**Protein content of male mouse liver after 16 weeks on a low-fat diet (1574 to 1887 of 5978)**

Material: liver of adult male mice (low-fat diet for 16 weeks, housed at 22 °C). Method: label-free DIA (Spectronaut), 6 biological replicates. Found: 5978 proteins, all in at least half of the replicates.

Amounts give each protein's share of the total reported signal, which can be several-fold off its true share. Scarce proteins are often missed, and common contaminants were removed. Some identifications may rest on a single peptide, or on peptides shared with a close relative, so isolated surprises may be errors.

rank,symbol,protein,share (ppm),found_in
1574,Ufm1,Ubiquitin-fold modifier 1,49,6/6
1575,Snrpa1,U2 small nuclear ribonucleoprotein A',49,6/6
1576,Blmh,Bleomycin hydrolase,49,6/6
1577,Snu13,NHP2-like protein 1,49,6/6
1578,Sbds,Ribosome maturation protein SBDS,49,6/6
1579,Actr1a,Alpha-centractin,49,6/6
1580,Prelp,Prolargin,49,6/6
1581,Psme2,Proteasome activator complex subunit 2,49,6/6
1582,Srp14,Signal recognition particle 14 kDa protein,49,6/6
1583,Igkv6-17,Immunoglobulin kappa chain variable 6-17,49,6/6
1584,Nploc4,Nuclear protein localization protein 4 homolog,49,6/6
1585,Tomm22,Mitochondrial import receptor subunit TOM22 homolog,49,6/6
1586,Clic4,Chloride intracellular channel protein 4,49,6/6
1587,Nedd8,Ubiquitin-like protein NEDD8,49,6/6
1588,Ckb,Creatine kinase B-type,49,6/6
1589,Srp9,Signal recognition particle 9 kDa protein,48,6/6
1590,Prkacb,cAMP-dependent protein kinase catalytic subunit beta,48,6/6
1591,Hprt1,Hypoxanthine-guanine phosphoribosyltransferase,48,6/6
1592,Dnajc19,Mitochondrial import inner membrane translocase subunit TIM14,48,6/6
1593,Eif2a,Eukaryotic translation initiation factor 2A,48,6/6
1594,Etf1,Eukaryotic peptide chain release factor subunit 1,48,6/6
1595,Tars3,"Threonine--tRNA ligase 2, cytoplasmic",48,6/6
1596,Rab1b,Ras-related protein Rab-1B,48,6/6
1597,Orm1,Alpha-1-acid glycoprotein 1,48,6/6
1598,Cisd2,CDGSH iron-sulfur domain-containing protein 2,48,6/6
1599,Srpra,Signal recognition particle receptor subunit alpha,48,6/6
1600,Fxr2,RNA-binding protein FXR2,48,6/6
1601,Dst,Dystonin,48,6/6
1602,Tmem126a,Transmembrane protein 126A,48,6/6
1603,Arpc5l,Actin-related protein 2/3 complex subunit 5-like protein,48,6/6
1604,Ist1,IST1 homolog,48,6/6
1605,Capns1,Calpain small subunit 1,48,6/6
1606,Dnm1l,Dynamin-1-like protein,48,6/6
1607,Nat2,Arylamine N-acetyltransferase 2,48,6/6
1608,Ruvbl2,RuvB-like 2,48,6/6
1609,Man2b1,Lysosomal alpha-mannosidase,48,6/6
1610,Nudc,Nuclear migration protein nudC,48,6/6
1611,Ilk,Scaffold protein ILK,47,6/6
1612,Coq7,"NADPH-dependent 3-demethoxyubiquinone 3-hydroxylase, mitochondrial",47,6/6
1613,Ddx39b,Spliceosome RNA helicase Ddx39b,47,6/6
1614,Hdhd2,Haloacid dehalogenase-like hydrolase domain-containing protein 2,47,6/6
1615,Pabpn1,Polyadenylate-binding protein 2,47,6/6
1616,Lrp6,Low-density lipoprotein receptor-related protein 6,47,6/6
1617,Cryl1,Lambda-crystallin homolog,47,6/6
1618,Timm8b,Mitochondrial import inner membrane translocase subunit Tim8 B,47,6/6
1619,U2af1,Splicing factor U2AF 35 kDa subunit,47,6/6
1620,Afap1l2,Actin filament-associated protein 1-like 2,47,6/6
1621,Q8VE95,UPF0598 protein C8orf82 homolog,47,6/6
1622,Cope,Coatomer subunit epsilon,46,6/6
1623,Ctss,Cathepsin S,46,6/6
1624,Dhx9,ATP-dependent RNA helicase A,46,6/6
1625,Sntb1,Beta-1-syntrophin,46,6/6
1626,Col18a1,Collagen alpha-1(XVIII) chain,46,6/6
1627,Ctnnd1,Catenin delta-1,46,6/6
1628,Spcs1,Signal peptidase complex subunit 1,46,6/6
1629,Ido2,"Indoleamine 2,3-dioxygenase 2",46,6/6
1630,Inpp4a,Inositol polyphosphate-4-phosphatase type I A,46,6/6
1631,Mcee,"Methylmalonyl-CoA epimerase, mitochondrial",46,6/6
1632,Pcyox1,Prenylcysteine oxidase 1,46,6/6
1633,Prpsap1,Phosphoribosyl pyrophosphate synthase-associated protein 1,46,6/6
1634,Stt3b,Dolichyl-diphosphooligosaccharide--protein glycosyltransferase subunit STT3B,46,6/6
1635,Tram1,Translocating chain-associated membrane protein 1,46,6/6
1636,Rnpep,Aminopeptidase B,46,6/6
1637,Bgn,Biglycan,46,6/6
1638,Znf746,Zinc finger protein 746,46,5/6
1639,Ptrh2,"Peptidyl-tRNA hydrolase 2, mitochondrial",46,6/6
1640,Rpl22l1,Ribosomal protein eL22-like 1,46,6/6
1641,Tpd52l2,Tumor protein D54,46,6/6
1642,Aldh16a1,Aldehyde dehydrogenase family 16 member A1,46,6/6
1643,Apoc1,Apolipoprotein C-I,46,6/6
1644,Chmp2a,Charged multivesicular body protein 2a,46,6/6
1645,Gsdmd,Gasdermin-D,45,6/6
1646,Dnajc11,DnaJ homolog subfamily C member 11,45,6/6
1647,Ppp1r7,Protein phosphatase 1 regulatory subunit 7,45,6/6
1648,Gatad2b,Transcriptional repressor p66-beta,45,6/6
1649,Mtnd1,NADH-ubiquinone oxidoreductase chain 1,45,6/6
1650,Kdelr2,ER lumen protein-retaining receptor 2,45,6/6
1651,Ppm1b,Protein phosphatase 1B,45,6/6
1652,C1qbp,"Complement component 1 Q subcomponent-binding protein, mitochondrial",45,6/6
1653,Btf3,Transcription factor BTF3,45,6/6
1654,Cops7a,COP9 signalosome complex subunit 7a,45,6/6
1655,Phf2,Lysine-specific demethylase PHF2,45,5/6
1656,Hspa4l,Heat shock 70 kDa protein 4L,45,6/6
1657,Ca1,Carbonic anhydrase 1,45,6/6
1658,Irf3,Interferon regulatory factor 3,45,6/6
1659,P03987,Ig gamma-3 chain C region,45,6/6
1660,Gorasp2,Golgi reassembly-stacking protein 2,45,6/6
1661,Nap1l1,Nucleosome assembly protein 1-like 1,45,6/6
1662,Lum,Lumican,44,6/6
1663,Stoml2,"Stomatin-like protein 2, mitochondrial",44,6/6
1664,Aldh3b1,Aldehyde dehydrogenase family 3 member B1,44,6/6
1665,Sugct,Succinyl-CoA:glutarate CoA-transferase,44,6/6
1666,Sult1b1,Sulfotransferase 1B1,44,6/6
1667,Kpna3,Importin subunit alpha-4,44,6/6
1668,Med13,Mediator of RNA polymerase II transcription subunit 13,44,6/6
1669,Coq3,"Ubiquinone biosynthesis O-methyltransferase, mitochondrial",44,6/6
1670,Myo1b,Unconventional myosin-Ib,44,6/6
1671,Mrps5,Small ribosomal subunit protein uS5m,44,6/6
1672,Atp1b3,Sodium/potassium-transporting ATPase subunit beta-3,44,6/6
1673,Surf4,Surfeit locus protein 4,44,6/6
1674,Mrpl9,Large ribosomal subunit protein bL9m,44,6/6
1675,Sec61g,Protein transport protein Sec61 subunit gamma,44,6/6
1676,Emc2,ER membrane protein complex subunit 2,44,6/6
1677,Cse1l,Exportin-2,44,6/6
1678,Rbpms,RNA-binding protein with multiple splicing,44,6/6
1679,Sec23b,Protein transport protein Sec23B,44,6/6
1680,Ambp,Protein AMBP,44,6/6
1681,Nsf,Vesicle-fusing ATPase,44,6/6
1682,Rtn3,Reticulon-3,44,6/6
1683,Gstm3,Glutathione S-transferase Mu 3,43,6/6
1684,Lmnb2,Lamin-B2,43,6/6
1685,Sap18,Histone deacetylase complex subunit SAP18,43,6/6
1686,Capza1,F-actin-capping protein subunit alpha-1,43,6/6
1687,Atl2,Atlastin-2,43,6/6
1688,Lamp1,Lysosome-associated membrane glycoprotein 1,43,6/6
1689,Carhsp1,Calcium-regulated heat stable protein 1,43,6/6
1690,Pafah1b1,Platelet-activating factor acetylhydrolase IB subunit beta,43,6/6
1691,Saa1,Serum amyloid A-1 protein,43,6/6
1692,Ighg1,Ig gamma-1 chain C region secreted form,43,6/6
1693,Coq6,"Ubiquinone biosynthesis monooxygenase COQ6, mitochondrial",43,6/6
1694,Sri,Sorcin,43,6/6
1695,Osbpl1a,Oxysterol-binding protein-related protein 1,43,6/6
1696,Lypla2,Acyl-protein thioesterase 2,43,6/6
1697,Crip1,Cysteine-rich protein 1,43,6/6
1698,Bcl2l13,Bcl-2-like protein 13,43,6/6
1699,Cyfip1,Cytoplasmic FMR1-interacting protein 1,43,6/6
1700,Pdlim1,PDZ and LIM domain protein 1,43,6/6
1701,Eva1a,Protein eva-1 homolog A,43,6/6
1702,Sfxn5,Sideroflexin-5,43,6/6
1703,Man1a1,"Mannosyl-oligosaccharide 1,2-alpha-mannosidase IA",42,6/6
1704,Ergic1,Endoplasmic reticulum-Golgi intermediate compartment protein 1,42,6/6
1705,Ahsa1,Activator of 90 kDa heat shock protein ATPase homolog 1,42,6/6
1706,Hpcal1,Hippocalcin-like protein 1,42,6/6
1707,Gng5,Guanine nucleotide-binding protein G(I)/G(S)/G(O) subunit gamma-5,42,6/6
1708,Txnrd2,"Thioredoxin reductase 2, mitochondrial",42,6/6
1709,Stx12,Syntaxin-12,42,6/6
1710,Mrps33,Small ribosomal subunit protein mS33,42,6/6
1711,Yars1,"Tyrosine--tRNA ligase, cytoplasmic",42,6/6
1712,Opa1,"Dynamin-like GTPase OPA1, mitochondrial",42,6/6
1713,Gdi1,Rab GDP dissociation inhibitor alpha,42,6/6
1714,Mapk1,Mitogen-activated protein kinase 1,42,6/6
1715,Crk,Adapter molecule crk,42,6/6
1716,Tbl2,Transducin beta-like protein 2,42,6/6
1717,Psmb9,Proteasome subunit beta type-9,42,6/6
1718,Vtn,Vitronectin,42,6/6
1719,Lyrm4,LYR motif-containing protein 4,42,6/6
1720,Pi4ka,Phosphatidylinositol 4-kinase alpha,41,6/6
1721,Cacybp,Calcyclin-binding protein,41,6/6
1722,Sco1,"Protein SCO1 homolog, mitochondrial",41,6/6
1723,Col2a1,Collagen alpha-1(II) chain,41,6/6
1724,Ube2l3,Ubiquitin-conjugating enzyme E2 L3,41,6/6
1725,Cops4,COP9 signalosome complex subunit 4,41,6/6
1726,Atl3,Atlastin-3,41,6/6
1727,Chchd2,Coiled-coil-helix-coiled-coil-helix domain-containing protein 2,41,6/6
1728,Gch1,GTP cyclohydrolase 1,41,6/6
1729,Gstt2,Glutathione S-transferase theta-2,41,6/6
1730,Banf1,Barrier-to-autointegration factor,41,6/6
1731,Nans,N-acetylneuraminate-9-phosphate synthase,41,6/6
1732,Sec62,Translocation protein SEC62,41,6/6
1733,Bpgm,Bisphosphoglycerate mutase,41,6/6
1734,Pitpnb,Phosphatidylinositol transfer protein beta isoform,41,6/6
1735,Slc29a1,Equilibrative nucleoside transporter 1,41,6/6
1736,Akap12,A-kinase anchor protein 12,41,6/6
1737,Tsfm,"Elongation factor Ts, mitochondrial",41,6/6
1738,Pctp,Phosphatidylcholine transfer protein,41,6/6
1739,Mia3,Transport and Golgi organization protein 1 homolog,40,6/6
1740,M6pr,Cation-dependent mannose-6-phosphate receptor,40,6/6
1741,Cops8,COP9 signalosome complex subunit 8,40,6/6
1742,Col4a2,Collagen alpha-2(IV) chain,40,6/6
1743,Dusp3,Dual specificity protein phosphatase 3,40,6/6
1744,Celf1,CUGBP Elav-like family member 1,40,6/6
1745,Jagn1,Protein jagunal homolog 1,40,6/6
1746,Pdcd5,Programmed cell death protein 5,40,6/6
1747,Gps1,COP9 signalosome complex subunit 1,40,6/6
1748,Spg11,Spatacsin,40,6/6
1749,Myh4,Myosin-4,40,6/6
1750,Eif4g2,Eukaryotic translation initiation factor 4 gamma 2,40,6/6
1751,Hnrnph2,Heterogeneous nuclear ribonucleoprotein H2,39,6/6
1752,Pls1,Plastin-1,39,5/6
1753,Snrpb/Snrpn,Small nuclear ribonucleoprotein-associated protein B,39,6/6
1754,Dpp7,Dipeptidyl peptidase 2,39,6/6
1755,Slc4a1,Band 3 anion transport protein,39,6/6
1756,Lamtor4,Ragulator complex protein LAMTOR4,39,6/6
1757,Fubp1,Far upstream element-binding protein 1,39,6/6
1758,Col4a1,Collagen alpha-1(IV) chain,39,6/6
1759,C8g,Complement component C8 gamma chain,39,6/6
1760,Dera,Deoxyribose-phosphate aldolase,39,6/6
1761,Mrpl12,Large ribosomal subunit protein bL12m,39,6/6
1762,Abcb4,Phosphatidylcholine translocator ABCB4,39,6/6
1763,Phf5a,PHD finger-like domain-containing protein 5A,39,6/6
1764,Cul1,Cullin-1,39,6/6
1765,Matr3,Matrin-3,39,6/6
1766,Rex1bd,Required for excision 1-B domain-containing protein,39,6/6
1767,Arhgdib,Rho GDP-dissociation inhibitor 2,39,6/6
1768,Prpf8,Pre-mRNA-processing-splicing factor 8,39,6/6
1769,Abcf1,ATP-binding cassette sub-family F member 1,39,6/6
1770,Erh,Enhancer of rudimentary homolog,38,6/6
1771,Set,Protein SET,38,6/6
1772,Syne1,Nesprin-1,38,6/6
1773,Bag3,BAG family molecular chaperone regulator 3,38,6/6
1774,Q91WE4,UPF0729 protein C18orf32 homolog,38,6/6
1775,Saa2,Serum amyloid A-2 protein,38,6/6
1776,Sf3b3,Splicing factor 3B subunit 3,38,6/6
1777,Septin2,Septin-2,38,6/6
1778,Memo1,Protein MEMO1,38,6/6
1779,Mocs2,Molybdopterin synthase sulfur carrier subunit,38,6/6
1780,Dguok,"Deoxyguanosine kinase, mitochondrial",38,6/6
1781,Hdac1,Histone deacetylase 1,38,6/6
1782,Snx9,Sorting nexin-9,38,6/6
1783,Pyroxd2,Pyridine nucleotide-disulfide oxidoreductase domain-containing protein 2,38,6/6
1784,Cnot3,CCR4-NOT transcription complex subunit 3,38,6/6
1785,Dcn,Decorin,38,6/6
1786,Cers2,Ceramide synthase 2,38,6/6
1787,Tra2b,Transformer-2 protein homolog beta,38,6/6
1788,Slc25a12,"Electrogenic aspartate/glutamate antiporter SLC25A12, mitochondrial",38,6/6
1789,Txlng,Gamma-taxilin,38,6/6
1790,Eef1e1,Eukaryotic translation elongation factor 1 epsilon-1,38,6/6
1791,Gfus,GDP-L-fucose synthase,38,6/6
1792,Gsn,Gelsolin,38,6/6
1793,Hacd2,Very-long-chain (3R)-3-hydroxyacyl-CoA dehydratase 2,38,6/6
1794,Sts,Steryl-sulfatase,38,6/6
1795,Cyp3a25,Cytochrome P450 3A25,38,6/6
1796,Mcts1,Malignant T-cell-amplified sequence 1,38,6/6
1797,Prg2,Bone marrow proteoglycan,38,6/6
1798,Scfd1,Sec1 family domain-containing protein 1,38,6/6
1799,Dhtkd1,2-oxoadipate dehydrogenase complex component E1,37,6/6
1800,Cdh2,Cadherin-2,37,6/6
1801,Ap1g1,AP-1 complex subunit gamma-1,37,6/6
1802,Fkbp8,Peptidyl-prolyl cis-trans isomerase FKBP8,37,6/6
1803,Kpnb1,Importin subunit beta-1,37,6/6
1804,Ppp1r8,Nuclear inhibitor of protein phosphatase 1,37,6/6
1805,Ifi35,Interferon-induced 35 kDa protein homolog,37,6/6
1806,Otub1,Ubiquitin thioesterase OTUB1,37,6/6
1807,Hnrnpul2,Heterogeneous nuclear ribonucleoprotein U-like protein 2,37,6/6
1808,Dynlrb1,Dynein light chain roadblock-type 1,37,6/6
1809,Ppa2,"Inorganic pyrophosphatase 2, mitochondrial",37,6/6
1810,S100a13,Protein S100-A13,37,6/6
1811,Rad50,DNA repair protein RAD50,37,6/6
1812,Trmt112,Multifunctional methyltransferase subunit TRM112-like protein,37,6/6
1813,Pnpt1,"Polyribonucleotide nucleotidyltransferase 1, mitochondrial",37,6/6
1814,Timm50,Mitochondrial import inner membrane translocase subunit TIM50,37,6/6
1815,Q5EBG8,Uncharacterized protein C1orf50 homolog,37,6/6
1816,Gfer,FAD-linked sulfhydryl oxidase ALR,37,6/6
1817,Lrpap1,Alpha-2-macroglobulin receptor-associated protein,37,6/6
1818,Ptpa,Serine/threonine-protein phosphatase 2A activator,37,6/6
1819,Apoc4,Apolipoprotein C-IV,37,6/6
1820,Mrpl45,Large ribosomal subunit protein mL45,37,6/6
1821,Ncbp3,Nuclear cap-binding protein subunit 3,37,6/6
1822,Atp6v1e1,V-type proton ATPase subunit E 1,36,6/6
1823,Tnpo1,Transportin-1,36,6/6
1824,Tmem256,Transmembrane protein 256,36,6/6
1825,Aox1,Aldehyde oxidase 1,36,6/6
1826,Fdxr,"NADPH:adrenodoxin oxidoreductase, mitochondrial",36,6/6
1827,Acnat2,Acyl-coenzyme A amino acid N-acyltransferase 2,36,6/6
1828,Tm9sf2,Transmembrane 9 superfamily member 2,36,6/6
1829,Lsm4,U6 snRNA-associated Sm-like protein LSm4,36,6/6
1830,Slc16a10,Monocarboxylate transporter 10,36,6/6
1831,Atp6v0a2,V-type proton ATPase 116 kDa subunit a 2,36,6/6
1832,Cpped1,Serine/threonine-protein phosphatase CPPED1,36,6/6
1833,Alyref,THO complex subunit 4,36,6/6
1834,Abracl,Costars family protein ABRACL,36,6/6
1835,Ptpmt1,Phosphatidylglycerophosphatase and protein-tyrosine phosphatase 1,36,6/6
1836,Ccdc47,PAT complex subunit CCDC47,36,6/6
1837,Ube2m,NEDD8-conjugating enzyme Ubc12,36,6/6
1838,Bola1,BolA-like protein 1,36,6/6
1839,Poglut3,Protein O-glucosyltransferase 3,36,6/6
1840,Timm10,Mitochondrial import inner membrane translocase subunit Tim10,36,6/6
1841,Pgp,Glycerol-3-phosphate phosphatase,36,6/6
1842,Rsu1,Ras suppressor protein 1,36,6/6
1843,Dbnl,Drebrin-like protein,36,6/6
1844,Txndc12,Thioredoxin domain-containing protein 12,35,6/6
1845,Rnf114,E3 ubiquitin-protein ligase RNF114,35,6/6
1846,Gba1,Lysosomal acid glucosylceramidase,35,6/6
1847,Snrpb2,U2 small nuclear ribonucleoprotein B'',35,6/6
1848,Lamtor3,Ragulator complex protein LAMTOR3,35,6/6
1849,Hsph1,Heat shock protein 105 kDa,35,6/6
1850,Scd1,Acyl-CoA desaturase 1,35,6/6
1851,Dhx15,ATP-dependent RNA helicase DHX15,35,6/6
1852,Umps,Uridine 5'-monophosphate synthase,35,6/6
1853,Tmbim6,Bax inhibitor 1,35,6/6
1854,Eefsec,Selenocysteine-specific elongation factor,35,6/6
1855,Robo1,Roundabout homolog 1,35,4/6
1856,Cd5l,CD5 antigen-like,35,6/6
1857,Fads2,Acyl-CoA 6-desaturase,35,6/6
1858,Fkbp11,Peptidyl-prolyl cis-trans isomerase FKBP11,35,6/6
1859,Rbm3,RNA-binding protein 3,35,6/6
1860,Fbl,rRNA 2'-O-methyltransferase fibrillarin,35,6/6
1861,Htatip2,Protein HTATIP2,35,6/6
1862,Hp1bp3,Heterochromatin protein 1-binding protein 3,35,6/6
1863,Pex26,Peroxisome assembly protein 26,35,6/6
1864,Ncln,BOS complex subunit NCLN,34,6/6
1865,Hspb1,Heat shock protein beta-1,34,6/6
1866,Rtn4ip1,"NAD(P)H oxidoreductase RTN4IP1, mitochondrial",34,6/6
1867,P01631,Ig kappa chain V-II region 26-10,34,6/6
1868,Tmem11,"Transmembrane protein 11, mitochondrial",34,6/6
1869,C8a,Complement component C8 alpha chain,34,6/6
1870,Pcyt1a,Choline-phosphate cytidylyltransferase A,34,6/6
1871,Selenoi,Ethanolaminephosphotransferase 1,34,6/6
1872,Ehd1,EH domain-containing protein 1,34,6/6
1873,Trmt2a,tRNA (uracil-5-)-methyltransferase homolog A,34,6/6
1874,Gfm1,"Elongation factor G, mitochondrial",34,6/6
1875,Pex16,Peroxisomal membrane protein PEX16,34,6/6
1876,Sar1a,Small COPII coat GTPase SAR1A,34,6/6
1877,Ppcs,Phosphopantothenate--cysteine ligase,34,6/6
1878,Gmps,GMP synthase [glutamine-hydrolyzing],34,6/6
1879,Pef1,Peflin,34,6/6
1880,Tmtc3,Protein O-mannosyl-transferase TMTC3,34,6/6
1881,Nde1,Nuclear distribution protein nudE homolog 1,34,5/6
1882,Smg7,Nonsense-mediated mRNA decay factor SMG7,34,4/6
1883,Oxa1l,Mitochondrial inner membrane protein OXA1L,34,6/6
1884,Clec4f,C-type lectin domain family 4 member F,34,6/6
1885,Them4,Acyl-coenzyme A thioesterase THEM4,34,6/6
1886,Eif1a,Eukaryotic translation initiation factor 1A,34,6/6
1887,Fnip2,Folliculin-interacting protein 2,34,6/6